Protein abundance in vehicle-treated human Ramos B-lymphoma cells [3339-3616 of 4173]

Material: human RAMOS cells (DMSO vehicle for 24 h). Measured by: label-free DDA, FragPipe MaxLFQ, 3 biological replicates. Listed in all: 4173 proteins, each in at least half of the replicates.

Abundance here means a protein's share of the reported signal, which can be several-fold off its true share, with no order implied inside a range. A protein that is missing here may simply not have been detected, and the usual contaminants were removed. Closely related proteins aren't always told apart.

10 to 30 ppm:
- ABCB1, ATP-dependent translocase ABCB1
- ABCB7, Iron-sulfur clusters transporter ABCB7, mitochondrial
- ABCB8, Mitochondrial potassium channel ATP-binding subunit
- ABHD3, Phospholipase ABHD3
- ACADSB, Short/branched chain specific acyl-CoA dehydrogenase, mitochondrial
- ACBD6, Acyl-CoA-binding domain-containing protein 6
- ACBD7, Acyl-CoA-binding domain-containing protein 7
- ACY3, N-acyl-aromatic-L-amino acid amidohydrolase (carboxylate-forming)
- ADGRE5, Adhesion G protein-coupled receptor E5
- ADPGK, ADP-dependent glucokinase
- AKAP11, A-kinase anchor protein 11
- ALCAM, CD166 antigen
- ALG9, Alpha-1,2-mannosyltransferase ALG9
- ANAPC5, Anaphase-promoting complex subunit 5
- ANKHD1, Ankyrin repeat and KH domain-containing protein 1
- APPL1, DCC-interacting protein 13-alpha
- ARAP1, Arf-GAP with Rho-GAP domain, ANK repeat and PH domain-containing protein 1
- ASCC1, Activating signal cointegrator 1 complex subunit 1
- ASDURF, ASNSD1 upstream open reading frame protein
- ASF1A, Histone chaperone ASF1A
- ASH2L, Set1/Ash2 histone methyltransferase complex subunit ASH2
- ASPH, Aspartyl/asparaginyl beta-hydroxylase
- ATG13, Autophagy-related protein 13
- ATRX, Transcriptional regulator ATRX
- B4GALT1, Beta-1,4-galactosyltransferase 1
- BAG1, BAG family molecular chaperone regulator 1
- BAG5, BAG family molecular chaperone regulator 5
- BCL6, B-cell lymphoma 6 protein
- BRAF, Serine/threonine-protein kinase B-raf
- BUD23, 18S rRNA (guanine-N(7))-methyltransferase
- CCDC137, Coiled-coil domain-containing protein 137
- CCDC88A, Girdin
- CCDC88C, Protein Daple
- CDC16, Cell division cycle protein 16 homolog
- CHD3, Chromodomain-helicase-DNA-binding protein 3
- CHEK1, Serine/threonine-protein kinase Chk1
- CKAP2, Cytoskeleton-associated protein 2
- CNOT2, CCR4-NOT transcription complex subunit 2
- CNOT4, CCR4-NOT transcription complex subunit 4
- CNOT7, CCR4-NOT transcription complex subunit 7
- COMMD3, COMM domain-containing protein 3
- COQ5, 2-methoxy-6-polyprenyl-1,4-benzoquinol methylase, mitochondrial
- CPNE2, Copine-2
- CRADD, Death domain-containing protein CRADD
- CSNK1G2, Casein kinase I isoform gamma-2
- CTTN, Src substrate cortactin
- CTU2, Cytoplasmic tRNA 2-thiolation protein 2
- CWC22, Pre-mRNA-splicing factor CWC22 homolog
- CWC25, Pre-mRNA-splicing factor CWC25 homolog
- DAAM1, Disheveled-associated activator of morphogenesis 1
- DCAF8, DDB1- and CUL4-associated factor 8
- DDX55, ATP-dependent RNA helicase DDX55
- DESI1, Desumoylating isopeptidase 1
- DHTKD1, 2-oxoadipate dehydrogenase complex component E1
- DSN1, Kinetochore-associated protein DSN1 homolog
- DUSP12, Dual specificity protein phosphatase 12
- ECD, Protein ecdysoneless homolog
- EDRF1, Erythroid differentiation-related factor 1
- EEF1A2, Elongation factor 1-alpha 2
- EHMT2, Histone-lysine N-methyltransferase EHMT2
- EIF4G3, Eukaryotic translation initiation factor 4 gamma 3
- EIPR1, EARP and GARP complex-interacting protein 1
- ELL, RNA polymerase II elongation factor ELL
- ERC1, ELKS/Rab6-interacting/CAST family member 1
- ERCC3, General transcription and DNA repair factor IIH helicase/translocase subunit XPB
- ERCC5, DNA excision repair protein ERCC-5
- ERLEC1, Endoplasmic reticulum lectin 1
- ERLIN1, Erlin-1
- ERMP1, Endoplasmic reticulum metallopeptidase 1
- EXOC1, Exocyst complex component 1
- EXOC7, Exocyst complex component 7
- EXOC8, Exocyst complex component 8
- FASTKD1, FAST kinase domain-containing protein 1, mitochondrial
- FBXO30, F-box only protein 30
- FCF1, rRNA-processing protein FCF1 homolog
- FLAD1, FAD synthase
- FRA10AC1, Protein FRA10AC1
- FTO, Alpha-ketoglutarate-dependent dioxygenase FTO
- GADD45GIP1, Large ribosomal subunit protein mL64
- GALM, Galactose mutarotase
- GCC2, GRIP and coiled-coil domain-containing protein 2
- GDPD1, Lysophospholipase D GDPD1
- GEMIN6, Gem-associated protein 6
- GINS1, DNA replication complex GINS protein PSF1
- GNB4, Guanine nucleotide-binding protein subunit beta-4
- GNS, N-acetylglucosamine-6-sulfatase
- GOLIM4, Golgi integral membrane protein 4
- GPN3, GPN-loop GTPase 3
- GUSB, Beta-glucuronidase
- GXYLT1, Glucoside xylosyltransferase 1
- HACL1, 2-hydroxyacyl-CoA lyase 1
- HAUS6, HAUS augmin-like complex subunit 6
- HDAC7, Histone deacetylase 7
- HECTD1, E3 ubiquitin-protein ligase HECTD1
- HECTD3, E3 ubiquitin-protein ligase HECTD3
- HELZ, Probable helicase with zinc finger domain
- HEXIM1, Protein HEXIM1
- HLTF, Helicase-like transcription factor
- HSPA13, Heat shock 70 kDa protein 13
- HUS1, Checkpoint protein HUS1
- IFI35, Interferon-induced 35 kDa protein
- IGSF8, Immunoglobulin superfamily member 8
- ILK, Scaffold protein ILK
- INTS2, Integrator complex subunit 2
- KCTD5, BTB/POZ domain-containing protein KCTD5
- KEAP1, Kelch-like ECH-associated protein 1
- KHDC4, KH homology domain-containing protein 4
- KIF22, Kinesin-like protein KIF22
- KIF2C, Kinesin-like protein KIF2C
- KIFC1, Kinesin-like protein KIFC1
- KIN, DNA/RNA-binding protein KIN17
- KLC2, Kinesin light chain 2
- KLC4, Kinesin light chain 4
- KNOP1, Lysine-rich nucleolar protein 1
- KRT18, Keratin, type I cytoskeletal 18
- L2HGDH, L-2-hydroxyglutarate dehydrogenase, mitochondrial
- LDAH, Lipid droplet-associated hydrolase
- LEO1, RNA polymerase-associated protein LEO1
- LIMK1, LIM domain kinase 1
- LIPA, Lysosomal acid lipase/cholesteryl ester hydrolase
- LMNA, Prelamin-A/C
- LPP, Lipoma-preferred partner
- LXN, Latexin
- MAP2K7, Dual specificity mitogen-activated protein kinase kinase 7
- MARS2, Methionine--tRNA ligase, mitochondrial
- MBD3, Methyl-CpG-binding domain protein 3
- MED1, Mediator of RNA polymerase II transcription subunit 1
- MED14, Mediator of RNA polymerase II transcription subunit 14
- MED23, Mediator of RNA polymerase II transcription subunit 23
- METTL16, RNA N(6)-adenosine-methyltransferase METTL16
- MGAT1, Alpha-1,3-mannosyl-glycoprotein 2-beta-N-acetylglucosaminyltransferase
- MIF4GD, MIF4G domain-containing protein
- MLH1, DNA mismatch repair protein Mlh1
- MPG, DNA-3-methyladenine glycosylase
- MPHOSPH6, M-phase phosphoprotein 6
- MPI, Mannose-6-phosphate isomerase
- MRI1, Methylthioribose-1-phosphate isomerase
- MRPS17, Small ribosomal subunit protein uS17m
- MTG1, Mitochondrial ribosome-associated GTPase 1
- MTM1, Myotubularin
- MTMR6, Phosphatidylinositol-3,5-bisphosphate 3-phosphatase MTMR6
- MUL1, Mitochondrial ubiquitin ligase activator of NFKB 1
- MYEF2, Myelin expression factor 2
- MZT2B, Mitotic-spindle organizing protein 2B
- NAA30, N-alpha-acetyltransferase 30
- NADK, NAD kinase
- NADK2, NAD kinase 2, mitochondrial
- NCAPD3, Condensin-2 complex subunit D3
- NCOA3, Nuclear receptor coactivator 3
- NEDD4, E3 ubiquitin-protein ligase NEDD4
- NFXL1, NF-X1-type zinc finger protein NFXL1
- NIBAN3, Protein Niban 3
- NMI, N-myc-interactor
- NMNAT1, Nicotinamide/nicotinic acid mononucleotide adenylyltransferase 1
- NOL8, Nucleolar protein 8
- NSMCE4A, Non-structural maintenance of chromosomes element 4 homolog A
- NUDCD3, NudC domain-containing protein 3
- NUP188, Nucleoporin NUP188
- NVL, Nuclear valosin-containing protein-like
- ORC2, Origin recognition complex subunit 2
- P3H1, Prolyl 3-hydroxylase 1
- PAF1, RNA polymerase II-associated factor 1 homolog
- PAG1, Phosphoprotein associated with glycosphingolipid-enriched microdomains 1
- PATL1, Protein PAT1 homolog 1
- PAXBP1, PAX3- and PAX7-binding protein 1
- PDF, Peptide deformylase, mitochondrial
- PDP1, [Pyruvate dehydrogenase [acetyl-transferring]]-phosphatase 1, mitochondrial
- PDSS2, All trans-polyprenyl-diphosphate synthase PDSS2
- PEPD, Xaa-Pro dipeptidase
- PEX1, Peroxisomal ATPase PEX1
- PGPEP1, Pyroglutamyl-peptidase 1
- PHF14, PHD finger protein 14
- PI4KA, Phosphatidylinositol 4-kinase alpha
- PIK3C2A, Phosphatidylinositol 4-phosphate 3-kinase C2 domain-containing subunit alpha
- PIK3C3, Phosphatidylinositol 3-kinase catalytic subunit type 3
- PIK3CG, Phosphatidylinositol 4,5-bisphosphate 3-kinase catalytic subunit gamma isoform
- PIK3R1, Phosphatidylinositol 3-kinase regulatory subunit alpha
- PLCG1, 1-phosphatidylinositol 4,5-bisphosphate phosphodiesterase gamma-1
- POLG, DNA polymerase subunit gamma-1
- POLR3C, DNA-directed RNA polymerase III subunit RPC3
- PPFIA1, Liprin-alpha-1
- PPOX, Protoporphyrinogen oxidase
- PPP1R21, Protein phosphatase 1 regulatory subunit 21
- PPP4R3A, Serine/threonine-protein phosphatase 4 regulatory subunit 3A
- PPP6R2, Serine/threonine-protein phosphatase 6 regulatory subunit 2
- PRCP, Lysosomal Pro-X carboxypeptidase
- PSD4, PH and SEC7 domain-containing protein 4
- PTBP2, Polypyrimidine tract-binding protein 2
- PTCD1, Pentatricopeptide repeat-containing protein 1, mitochondrial
- PTEN, Phosphatidylinositol 3,4,5-trisphosphate 3-phosphatase and dual-specificity protein phosphatase PTEN
- PTPN9, Tyrosine-protein phosphatase non-receptor type 9
- PUM2, Pumilio homolog 2
- QRICH1, Transcriptional regulator QRICH1
- QRSL1, Glutamyl-tRNA(Gln) amidotransferase subunit A, mitochondrial
- RAB30, Ras-related protein Rab-30
- RAB39B, Ras-related protein Rab-39B
- RABEP2, Rab GTPase-binding effector protein 2
- RABEPK, Rab9 effector protein with kelch motifs
- RABGEF1, Rab5 GDP/GTP exchange factor
- RASA1, Ras GTPase-activating protein 1
- RBM5, RNA-binding protein 5
- RBMX2, RNA-binding motif protein, X-linked 2
- RBMXL1, RNA binding motif protein, X-linked-like-1
- RCN1, Reticulocalbin-1
- REPS1, RalBP1-associated Eps domain-containing protein 1
- RFK, Riboflavin kinase
- RFT1, Man(5)GlcNAc(2)-PP-dolichol translocation protein RFT1
- RHBDF2, Inactive rhomboid protein 2
- RMC1, Regulator of MON1-CCZ1 complex
- RNASEL, 2-5A-dependent ribonuclease
- RNF214, RING finger protein 214
- ROCK2, Rho-associated protein kinase 2
- RRAS, Ras-related protein R-Ras
- RXRB, Retinoic acid receptor RXR-beta
- SCRIB, Protein scribble homolog
- SHPK, Sedoheptulokinase
- SIK3, Serine/threonine-protein kinase SIK3
- SLC25A10, Mitochondrial dicarboxylate carrier
- SLC35B2, Adenosine 3'-phospho 5'-phosphosulfate transporter 1
- SLC38A5, Sodium-coupled neutral amino acid transporter 5
- SMARCAD1, SWI/SNF-related matrix-associated actin-dependent regulator of chromatin subfamily A containing DEAD/H box 1
- SMG1, Serine/threonine-protein kinase SMG1
- SMG8, Nonsense-mediated mRNA decay factor SMG8
- SNUPN, Snurportin-1
- SNX15, Sorting nexin-15
- SORBS2, Sorbin and SH3 domain-containing protein 2
- SPAG7, Sperm-associated antigen 7
- SPRYD7, SPRY domain-containing protein 7
- SSU72, RNA polymerase II subunit A C-terminal domain phosphatase SSU72
- STAM, Signal transducing adapter molecule 1
- STXBP1, Syntaxin-binding protein 1
- SUPV3L1, ATP-dependent RNA helicase SUPV3L1, mitochondrial
- SYNJ2BP, Synaptojanin-2-binding protein
- TAF2, Transcription initiation factor TFIID subunit 2
- TAOK1, Serine/threonine-protein kinase TAO1
- TAPT1, Transmembrane anterior posterior transformation protein 1 homolog
- TBC1D15, TBC1 domain family member 15
- TBC1D20, TBC1 domain family member 20
- TFB2M, Dimethyladenosine transferase 2, mitochondrial
- TGOLN2, Trans-Golgi network integral membrane protein 2
- THEMIS2, Protein THEMIS2
- TIMM10, Mitochondrial import inner membrane translocase subunit Tim10
- TMX4, Thioredoxin-related transmembrane protein 4
- TOP3B, DNA topoisomerase 3-beta-1
- TRADD, Tumor necrosis factor receptor type 1-associated DEATH domain protein
- TRAF2, TNF receptor-associated factor 2
- TRAPPC11, Trafficking protein particle complex subunit 11
- TRIM33, E3 ubiquitin-protein ligase TRIM33
- TRIM4, E3 ubiquitin-protein ligase TRIM4
- TRIM56, E3 ubiquitin-protein ligase TRIM56
- TSC2, Tuberin
- TSEN2, tRNA-splicing endonuclease subunit Sen2
- TTC39C, Tetratricopeptide repeat protein 39C
- UBQLN4, Ubiquilin-4
- UBR1, E3 ubiquitin-protein ligase UBR1
- UIMC1, BRCA1-A complex subunit RAP80
- URB2, Unhealthy ribosome biogenesis protein 2 homolog
- USP47, Ubiquitin carboxyl-terminal hydrolase 47
- UVRAG, UV radiation resistance-associated gene protein
- VCPIP1, Deubiquitinating protein VCPIP1
- VIM, Vimentin
- VIPAS39, Spermatogenesis-defective protein 39 homolog
- VMA22, Vacuolar ATPase assembly protein VMA22
- VPS11, Vacuolar protein sorting-associated protein 11 homolog
- VRK2, Serine/threonine-protein kinase VRK2
- WDR11, WD repeat-containing protein 11
- WDR44, WD repeat-containing protein 44
- WWP2, NEDD4-like E3 ubiquitin-protein ligase WWP2
- ZC3H7A, Zinc finger CCCH domain-containing protein 7A
- ZC3H8, Zinc finger CCCH domain-containing protein 8
- ZMYM4, Zinc finger MYM-type protein 4
- ZMYND8, MYND-type zinc finger-containing chromatin reader ZMYND8
- ZNF148, Zinc finger protein 148
- ZNF318, Zinc finger protein 318
- ZNF592, Zinc finger protein 592
- ZNHIT3, Zinc finger HIT domain-containing protein 3
- ZNHIT6, Box C/D snoRNA protein 1
- ZZEF1, Zinc finger ZZ-type and EF-hand domain-containing protein 1